STOML2, Stomatin-like protein 2, mitochondrial in Homo sapiens [Q9UJZ1] (entries 1 to 281 of 1126)

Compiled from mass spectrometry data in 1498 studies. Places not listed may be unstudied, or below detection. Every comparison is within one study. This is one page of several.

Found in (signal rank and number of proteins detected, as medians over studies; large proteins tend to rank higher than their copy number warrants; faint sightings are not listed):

  NCI-H660 cells; rank 84 of 9500 (1 study)
  patient-derived tumoroids; rank 120 of 6600 (1 study)
  NCI-H23 cells; rank 130 of 5400 (2 studies, 60 to 210)
  1411H cells; rank 91 of 2100 (1 study)
  blastocyst; rank 150 of 5800 (1 study)
  QH cells; rank 120 of 3500 (1 study)
  2-cell embryo; rank 180 of 6100 (1 study)
  HMC3 cells; rank 210 of 8100 (2 studies, 150 to 280)
  OV231 cells; rank 200 of 7200 (1 study)
  germinal vesicle oocytes; rank 190 of 6000 (1 study)
  NUGC-4 cells; rank 120 of 2300 (1 study)
  PEO1 cells; rank 230 of 6300 (1 study)
  prostate tumor orthograft (Homo sapiens with Mus musculus); rank 160 of 3000 (1 study)
  pancreatic cancer cells; rank 240 of 6300 (3 studies, 230 to 370)
  myospheres; rank 160 of 2500 (1 study)
  OVSAHO cells; rank 240 of 5000 (1 study)
  jejunal enteroids; rank 280 of 6700 (1 study)
  SU.86.86 cells; rank 310 of 7900 (1 study)
  VCaP cells; rank 280 of 6300 (2 studies, 180 to 390)
  intestinal epithelial cell monolayers; rank 270 of 5500 (1 study)
  SNU-423 cells; rank 300 of 6600 (1 study)
  A375R cells; rank 290 of 5600 (1 study)
  A2780 cells; rank 310 of 6100 (4 studies, 120 to 430)
  HEK293 Flp-In cells; rank 380 of 8400 (1 study)
  HEK293T cells (Homo sapiens with Severe acute respiratory syndrome coronavirus 2); rank 310 of 5200 (1 study)
  LS1034 cells; rank 380 of 7900 (1 study)
  NLF cells; rank 260 of 3600 (1 study)
  MKN45 cells; rank 210 of 2400 (1 study)
  NB4 cells; rank 300 of 4900 (2 studies, 280 to 330)
  SK-OV-3 cells; rank 260 of 3400 (6 studies, 120 to 450)
  SK-MEL-28 cells; rank 380 of 7000 (2 studies, 340 to 420)
  NBL-S cells; rank 280 of 3900 (1 study)
  DKFZ-BT66 cells; rank 340 of 5700 (1 study)
  colon cancer cells; rank 360 of 6100 (1 study)
  RH36 cells; rank 300 of 4300 (1 study)
  SK-MEL-2 cells; rank 380 of 6600 (1 study)
  CD4+ CAR-T cells; rank 330 of 5100 (1 study)
  U-87 MG cells; rank 400 of 7400 (3 studies, 280 to 910)
  Huh7 xenograft tumor (Homo sapiens with Mus musculus); rank 310 of 4400 (1 study)
  HGEK-16 gingival keratinocytes; rank 260 of 3100 (1 study)
  HGEK-16 gingival keratinocytes (Homo sapiens with Aggregatibacter aphrophilus); rank 270 of 3300 (1 study)
  KMS-34 cells; rank 330 of 4700 (1 study)
  H4 cells; rank 340 of 5100 (1 study)
  naive pluripotent stem cells; rank 320 of 4300 (1 study)
  Flp-In 293 cells; rank 420 of 7700 (1 study)
  hCMEC/D3 cells; rank 360 of 5500 (2 studies)
  cultured cancer cells; rank 450 of 8300 (1 study)
  LP-1 cells; rank 440 of 8100 (1 study)
  QBI-293 cells; rank 410 of 7000 (1 study)
  enteroids; rank 390 of 6300 (1 study)
  retinal pigment epithelium; rank 420 of 7100 (1 study)
  jejunal enterocytes; rank 390 of 6200 (1 study)
  HBLAK cells; rank 240 of 2400 (1 study)
  Huh7 cells (Homo sapiens with MERS coronavirus); rank 410 of 6900 (1 study)
  occipital artery; rank 320 of 4200 (1 study)
  ES-2 cells; rank 350 of 4800 (1 study)
  SKOV3-IP1 cells; rank 400 of 6300 (1 study)
  NUGC cells; rank 240 of 2200 (1 study)
  proximal tubular epithelial cells; rank 410 of 6400 (1 study)
  LS180 cells; rank 540 of 11000 (1 study)
  HGEK-16 gingival keratinocytes (Homo sapiens with Aggregatibacter actinomycetemcomitans); rank 300 of 3300 (1 study)
  H1299 cells; rank 450 of 7300 (3 studies, 420 to 690)
  ERα-CALUX cells; rank 370 of 4700 (1 study)
  HepAD38 cells; rank 360 of 4400 (1 study)
  pericytes (Homo sapiens with Severe acute respiratory syndrome coronavirus 2); rank 440 of 6500 (1 study)
  SW480 cells; rank 440 of 6500 (9 studies, middle half 300 to 580)
  TEX cells; rank 450 of 6800 (1 study)
  colorectal cancer organoids; rank 380 of 4600 (4 studies, 340 to 820)
  HGEK-16 gingival keratinocytes (Homo sapiens with Aggregatibacter aphrophilus with Aggregatibacter actinomycetemcomitans); rank 320 of 3300 (1 study)
  temporal artery; rank 360 of 4200 (1 study)
  SK-N-SH cells; rank 320 of 3300 (1 study)
  H441 cells; rank 490 of 7600 (3 studies, 270 to 690)
  BT12 cells; rank 270 of 2400 (1 study)
  adrenal gland; rank 450 of 6300 (3 studies, 400 to 1500)
  OPM-2 cells; rank 520 of 8100 (1 study)
  prostate cancer cells; rank 490 of 7100 (3 studies, 490 to 580)
  prostate cancer organoids; rank 490 of 7100 (1 study)
  HMy2.C1R cells; rank 520 of 7700 (1 study)
  KM12SM cells; rank 480 of 6700 (1 study)
  MelJuSo cells; rank 420 of 5000 (2 studies, 390 to 460)
  LNCaP cells; rank 430 of 5000 (8 studies, middle half 330 to 500)
  pericytes (Homo sapiens with Human immunodeficiency virus 1 with Severe acute respiratory syndrome coronavirus 2); rank 490 of 6500 (1 study)
  SW480 and SW620 cells; rank 370 of 3700 (1 study)
  glioblastoma stem cells; rank 330 of 2900 (2 studies, 140 to 520)
  KM12C cells; rank 500 of 6800 (1 study)
  WPMY-1 cells; rank 340 of 3100 (1 study)
  skeletal muscle organoids; rank 180 of 920 (1 study)
  VM-Cub-1 cells; rank 300 of 2400 (1 study)
  liver metastasis; rank 520 of 7000 (1 study)
  BT-474 cells; rank 480 of 5800 (4 studies, 230 to 2400)
  PeTa cells; rank 380 of 3700 (1 study)
  HCT-15 cells; rank 480 of 5900 (2 studies, 350 to 610)
  IGROV1 cells; rank 450 of 5200 (1 study)
  HEK293A cells; rank 430 of 4400 (1 study)
  neural stem cells; rank 590 of 8400 (2 studies, 390 to 800)
  OVCAR-3 cells; rank 560 of 7300 (3 studies, 420 to 660)
  T-REx-293 cells; rank 550 of 7100 (2 studies, 330 to 770)
  jejunal mucosa; rank 530 of 6400 (1 study)
  kidney tubules; rank 470 of 5000 (1 study)
  pancreatic stroma; rank 490 of 5300 (1 study)
  differentiated neural progenitor cells; rank 520 of 5900 (1 study)
  iPSC-derived midbrain progenitor cells; rank 550 of 6700 (1 study)
  T-ALL cells; rank 470 of 4800 (2 studies, 140 to 800)
  iPSC-derived cardiac cells; rank 560 of 6800 (1 study)
  Hs 578T cells; rank 520 of 5800 (1 study)
  H292 cells; rank 280 of 1700 (1 study)
  gingival epithelial cells; rank 230 of 1100 (1 study)
  OV81.2 cells; rank 580 of 7200 (1 study)
  brainstem organoids; rank 380 of 3000 (1 study)
  NCI-H292 cells; rank 310 of 2000 (1 study)
  urothelial tumor cells; rank 420 of 3700 (1 study)
  HCT116 cells; rank 500 of 5100 (34 studies, middle half 410 to 630)
  cancer cell lines; rank 580 of 6900 (2 studies, 360 to 800)
  SK-N-SH cells (Homo sapiens with West Nile virus); rank 400 of 3200 (1 study)
  SK-N-SH cells (Homo sapiens with Japanese encephalitis virus); rank 400 of 3200 (1 study)
  DU145 cells; rank 560 of 6200 (2 studies, 430 to 680)
  GAMG cells; rank 600 of 7000 (2 studies, 350 to 840)
  peripheral blood AML blasts; rank 530 of 5500 (1 study)
  astrocytes (Homo sapiens with Human immunodeficiency virus 1 with Severe acute respiratory syndrome coronavirus 2); rank 530 of 5600 (1 study)
  CuFi-5 cells; rank 430 of 3700 (1 study)
  HEK293T cells; rank 510 of 5100 (48 studies, middle half 360 to 680)
  A549 cells (Homo sapiens with Human adenovirus C serotype 5); rank 540 of 5600 (1 study)
  WaGa cells (Homo sapiens with Merkel cell polyomavirus); rank 460 of 4200 (1 study)
  A375 cells; rank 550 of 5800 (15 studies, middle half 420 to 730)
  lymphoblastoid cells; rank 430 of 3600 (2 studies, 300 to 570)
  A431/CCKBR cells; rank 430 of 3500 (1 study)
  OVCAR-8 cells; rank 560 of 6000 (3 studies, 490 to 900)
  DKFZ-BT40 cells; rank 550 of 5600 (1 study)
  bile duct; rank 500 of 4600 (1 study)
  Tig120 fibroblasts; rank 430 of 3500 (1 study)
  organotypic epidermis; rank 600 of 6700 (1 study)
  PLB-985 cells; rank 560 of 5900 (1 study)
  pericytes; rank 600 of 6500 (1 study)
  MDA-MB-435 cells; rank 330 of 2000 (1 study)
  iris; rank 390 of 2800 (1 study)
  Panc-1 cells; rank 560 of 5600 (8 studies, middle half 460 to 790)
  CHLA-266 cells; rank 390 of 2700 (1 study)
  pancreatic neuroendocrine neoplasm; rank 630 of 7000 (1 study)
  BE(2)-C cells; rank 560 of 5400 (2 studies, 170 to 940)
  A549 cells (Homo sapiens with Influenza A virus); rank 640 of 7100 (4 studies, 470 to 840)
  skin-derived mast cells; rank 480 of 4100 (1 study)
  acute myeloid leukemia cells; rank 500 of 4300 (1 study)
  astrocytes (Homo sapiens with Severe acute respiratory syndrome coronavirus 2); rank 570 of 5600 (1 study)
  AC16 cells; rank 610 of 6500 (2 studies, 300 to 930)
  trophectoderm-like cells; rank 710 of 8600 (1 study)
  HepG2 cells; rank 590 of 5800 (21 studies, middle half 420 to 770)
  Flp-In T-REx 293 cells; rank 700 of 8300 (1 study)
  N/TERT-1 keratinocytes; rank 640 of 6900 (1 study)
  brain organoids (Homo sapiens with Oropouche virus); rank 560 of 5200 (1 study)
  COR-L24 cells; rank 710 of 8500 (1 study)
  tumor pericytes; rank 580 of 5600 (1 study)
  MNT-1 cells; rank 590 of 5800 (2 studies, 430 to 750)
  skin mast cells; rank 420 of 2900 (1 study)
  C-28/I2 cells; rank 480 of 3800 (1 study)
  CD8+ CAR-T cells; rank 620 of 6400 (1 study)
  oocytes; rank 340 of 1900 (1 study)
  1321N1 cells; rank 820 of 11000 (1 study)
  Huh7 cells; rank 650 of 6900 (13 studies, middle half 350 to 760)
  colon goblet cells; rank 650 of 6800 (1 study)
  KM12 cells; rank 580 of 5500 (2 studies, 340 to 830)
  U1 cells (Homo sapiens with Human immunodeficiency virus 1); rank 630 of 6400 (1 study)
  pancreatic duct-like organoids; rank 570 of 5200 (2 studies, 310 to 820)
  HEL cells; rank 590 of 5500 (1 study)
  liver sinusoidal endothelial cells; rank 660 of 6800 (1 study)
  coronary artery endothelial cells; rank 500 of 3900 (4 studies, 390 to 1100)
  NIH:OVCAR-3 cells; rank 560 of 4900 (1 study)
  colorectal adenoma; rank 580 of 5200 (2 studies, 520 to 650)
  mobilized peripheral blood CD34+ cells; rank 740 of 8300 (1 study)
  MKL-1 cells (Homo sapiens with Merkel cell polyomavirus); rank 500 of 3900 (1 study)
  DAOY cells; rank 620 of 5900 (2 studies, 580 to 660)
  Huh7 cells (Homo sapiens with Severe acute respiratory syndrome coronavirus 2); rank 620 of 5900 (2 studies, 490 to 750)
  U2OS cells; rank 560 of 4800 (20 studies, middle half 450 to 730)
  A1847 cells; rank 540 of 4400 (1 study)
  LGG275 astrocytoma cells; rank 600 of 5300 (1 study)
  kidney endothelial cells; rank 760 of 8500 (1 study)
  lung endothelial cells; rank 760 of 8500 (1 study)
  rectal cancer; rank 520 of 4000 (1 study)
  gastric cancer cell lines; rank 710 of 7500 (1 study)
  induced pluripotent stem cells; rank 690 of 7000 (20 studies, middle half 520 to 960)
  TIG-3 cells; rank 680 of 6700 (1 study)
  brain endothelial cells; rank 760 of 8500 (1 study)
  iPSC-derived neurons; rank 680 of 6800 (6 studies, 500 to 890)
  iPSC-derived skeletal muscle cells; rank 280 of 1200 (1 study)
  iPS cells; rank 480 of 3400 (5 studies, 370 to 850)
  leukemic stem/progenitor cells; rank 740 of 7800 (1 study)
  ME-1 cells; rank 640 of 5800 (1 study)
  MM.1S cells; rank 630 of 5600 (8 studies, middle half 530 to 970)
  Huh1 cells; rank 650 of 5900 (2 studies, 640 to 650)
  appendix; rank 380 of 2000 (1 study)
  iPSC-derived cardiomyocyte differentiation culture; rank 560 of 4400 (1 study)
  KYSE-270 cells; rank 770 of 8300 (1 study)
  HEK293T cells (Homo sapiens with Human immunodeficiency virus 2); rank 240 of 820 (1 study)
  BT-549 cells; rank 660 of 5900 (4 studies, 300 to 760)
  Caco-2 cells (Homo sapiens with Severe acute respiratory syndrome coronavirus 2); rank 610 of 5100 (4 studies, 420 to 880)
  embryonic stem cells; rank 720 of 7100 (6 studies, 280 to 3700)
  Calu-3 cells; rank 740 of 7400 (2 studies, 530 to 950)
  MIA PaCa-2 cells; rank 620 of 5100 (13 studies, middle half 530 to 770)
  lung microvascular endothelial cells; rank 580 of 4600 (1 study)
  RKO cells; rank 620 of 5200 (9 studies, middle half 490 to 690)
  SH-SY5Y cells; rank 730 of 7100 (15 studies, middle half 440 to 1100)
  bladder cancer cell lines; rank 600 of 4900 (1 study)
  HUVEC-CS cells; rank 670 of 5900 (1 study)
  skin tumor; rank 700 of 6500 (1 study)
  urothelial cells; rank 760 of 7500 (1 study)
  trophectoderm stem cells; rank 480 of 3000 (1 study)
  Huh7 cells (Homo sapiens with SARS coronavirus); rank 700 of 6500 (1 study)
  Hep3B2.1-7 cells; rank 710 of 6600 (1 study)
  HD-MB03 cells; rank 580 of 4300 (2 studies, 390 to 770)
  lentoid bodies; rank 820 of 8700 (1 study)
  breast cell lines; rank 430 of 2300 (1 study)
  A549 cells; rank 690 of 6200 (31 studies, middle half 410 to 910)
  amniotic fluid cells; rank 460 of 2700 (1 study)
  urothelial cells (Homo sapiens with BK polyomavirus); rank 770 of 7500 (1 study)
  HSMM-C3 cells; rank 570 of 4100 (1 study)
  cholangiocytes; rank 770 of 7500 (1 study)
  RPMI-8226 cells; rank 620 of 4900 (3 studies, 410 to 1200)
  skeletal muscle myotubes; rank 520 of 3400 (2 studies, 490 to 550)
  Ewing sarcoma cells; rank 760 of 7300 (1 study)
  HEK293 cells; rank 650 of 5300 (54 studies, middle half 450 to 790)
  H460 cells; rank 620 of 4800 (2 studies, 540 to 690)
  liver endothelial cells; rank 820 of 8400 (1 study)
  MDA-MB-436 cells; rank 360 of 1600 (1 study)
  adipose tissue mast cells; rank 490 of 3000 (1 study)
  Jurkat cells; rank 670 of 5600 (19 studies, middle half 600 to 910)
  pancreatic stellate cells; rank 580 of 4200 (1 study)
  A549 cells (Homo sapiens with Influenza B virus); rank 660 of 5300 (1 study)
  JeKo-1 cells; rank 670 of 5500 (1 study)
  HL-60 cells; rank 610 of 4600 (6 studies, 280 to 3100)
  H1975 cells; rank 500 of 3000 (1 study)
  92-1 cells; rank 490 of 2900 (1 study)
  A431 cells; rank 710 of 6200 (4 studies, 280 to 1000)
  MOLT-4 cells; rank 680 of 5600 (2 studies, 520 to 840)
  A673 cells; rank 710 of 5900 (2 studies, 520 to 900)
  cardiac endothelial cells; rank 850 of 8400 (1 study)
  blood outgrowth endothelial cells; rank 850 of 8300 (1 study)
  hepatic stellate cells; rank 740 of 6400 (1 study)
  SK-MEL-239 cells; rank 640 of 4700 (1 study)
  SUIT-2.028 cells; rank 390 of 1700 (1 study)
  MEG-01 cells; rank 800 of 7300 (2 studies, 540 to 1100)
  HFF-1 cells (Homo sapiens with Human betaherpesvirus 5); rank 670 of 5100 (1 study)
  HK-2 cells; rank 640 of 4600 (2 studies, 590 to 690)
  osteosarcoma cells; rank 790 of 7100 (1 study)
  ovarian tumor; rank 800 of 7300 (3 studies, 740 to 1200)
  NCI-H2030 cells; rank 710 of 5600 (2 studies, 520 to 900)
  SD-1 cells; rank 710 of 5700 (1 study)
  MDA-MB-468 cells; rank 710 of 5600 (5 studies, 480 to 2500)
  OECM-1 cells; rank 770 of 6700 (1 study)
  MKN cells; rank 450 of 2200 (1 study)
  PSN1 cells; rank 890 of 8900 (1 study)
  intrahepatic cholangiocarcinoma cell lines; rank 490 of 2700 (1 study)
  SIG-M5 cells; rank 720 of 5800 (1 study)
  RD cells; rank 830 of 7700 (2 studies, 660 to 1000)
  Ewing sarcoma xenograft tumors (Homo sapiens with Mus musculus); rank 710 of 5600 (1 study)
  hTERT-BJ-5ta fibroblasts; rank 460 of 2300 (1 study)
  pluripotent stem cells; rank 720 of 5600 (1 study)
  hepatocyte-like cells; rank 550 of 3300 (1 study)
  U251 cells; rank 710 of 5400 (3 studies, 660 to 1000)
  BT-20 cells; rank 740 of 6000 (2 studies, 730 to 760)
  SNU-387 cells; rank 760 of 6300 (2 studies, 490 to 1000)
  SCC13 cells; rank 640 of 4400 (1 study)
  HSC-6 cells; rank 550 of 3200 (1 study)
  NB1 cells; rank 880 of 8300 (2 studies, 810 to 950)
  OCI cells; rank 520 of 2900 (1 study)
  MUTZ-3 cells; rank 630 of 4200 (1 study)
  valve interstitial cells; rank 840 of 7600 (1 study)
  glioma stem cells; rank 820 of 7000 (3 studies, 640 to 900)
  KURAMOCHI cells; rank 690 of 5100 (1 study)
  peripheral blood leukemia cells; rank 730 of 5600 (3 studies, 510 to 860)
  myocardium; rank 520 of 2800 (1 study)
  exocrine pancreas; rank 740 of 5800 (2 studies, 580 to 910)
  SW1463 cells; rank 900 of 8600 (1 study)
  OCI-AML2 cells; rank 710 of 5200 (2 studies, 550 to 860)
  neural stem cell spheroids; rank 500 of 2600 (1 study)
  N/TERT keratinocytes; rank 670 of 4700 (1 study)
  dermal microvascular endothelial cells; rank 800 of 6700 (2 studies, 550 to 1100)
  Calu-3 cells (Homo sapiens with Severe acute respiratory syndrome coronavirus 2); rank 850 of 7400 (4 studies, 580 to 1000)
  MOLM-13 cells; rank 690 of 4800 (4 studies, 480 to 950)
  urothelial tumoroids; rank 610 of 3800 (1 study)
  UPMM2 cells; rank 540 of 3000 (1 study)
  granulosa cells; rank 630 of 4000 (4 studies, 310 to 880)
  T24 cells; rank 750 of 5700 (3 studies, 670 to 900)